Taf6, Transcription initiation factor TFIID subunit 6, Rattus norvegicus [Q63801]

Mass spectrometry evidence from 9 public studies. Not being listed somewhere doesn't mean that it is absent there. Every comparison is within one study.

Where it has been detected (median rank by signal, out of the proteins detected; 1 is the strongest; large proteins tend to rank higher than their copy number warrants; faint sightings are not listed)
  spermatocytes; rank 1900 of 4300 (1 study)
  spermatids; rank 2000 of 4200 (1 study)
  R28 cells; rank 2200 of 4200 (1 study)
  heart primordium; rank 3200 of 7200 (1 study)
  thymus; rank 2300 of 3800 (1 study)
  INS-1 832/13 cells; rank 2200 of 3200 (1 study)
  Sertoli cells; rank 2800 of 4400 (1 study)
  primitive heart tube; rank 3800 of 7100 (1 study)
  INS-1E cells; rank 4600 of 10000 (1 study)
  neurointermediate lobe of pituitary; rank 4500 of 7000 (1 study)
  heart; rank 4500 of 6700 (1 study)

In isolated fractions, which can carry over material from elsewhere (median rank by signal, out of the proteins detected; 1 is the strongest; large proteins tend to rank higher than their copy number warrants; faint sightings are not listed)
  INS-1E cells, nucleus; rank 2000 of 9300 (1 study)

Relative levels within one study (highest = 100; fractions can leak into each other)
  fractions of INS-1E cells: nucleus 100, membranes 42, whole 24, cytoplasm 8

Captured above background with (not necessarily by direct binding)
  anti-AKAP2 immunoprecipitations from primary rat cardiac fibroblasts | AKAP2 immunoprecipitation vs control IgG | quantified only in AKAP2 IP (n=3)

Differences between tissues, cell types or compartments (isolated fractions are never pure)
  Rattus norvegicus INS-1E cells | cytoplasm vs total lysate | 3.8-fold lower (n=3)
  Rattus norvegicus INS-1E cells | nucleus vs total lysate | 3.9-fold higher (n=3)